# Bos taurus WASH complex subunit 5 (WASHC5) [F1MKJ5]

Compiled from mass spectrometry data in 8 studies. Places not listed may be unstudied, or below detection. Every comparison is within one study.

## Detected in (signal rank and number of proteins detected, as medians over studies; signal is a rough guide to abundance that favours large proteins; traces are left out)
• kidney: no. 560 of 5200 (1 study)
• 4-6 cell embryo: no. 780 of 1600 (1 study)
• 8-12 cell embryo: no. 810 of 1600 (1 study)
• granulosa cells: no. 1400 of 4100 (1 study)
• MDBK cells: no. 1400 of 3100 (1 study)
• embryo: no. 1000 of 1700 (1 study)
• MDBK cells (Bos taurus with Caprine alphaherpesvirus 1): no. 1500 of 3100 (1 study)
• blastocyst: no. 1300 of 2000 (1 study)
• arcuate nucleus: no. 2000 of 4300 (1 study)
• anterior pituitary: no. 2300 of 3800 (1 study)
• myoblasts: no. 3100 of 4800 (1 study)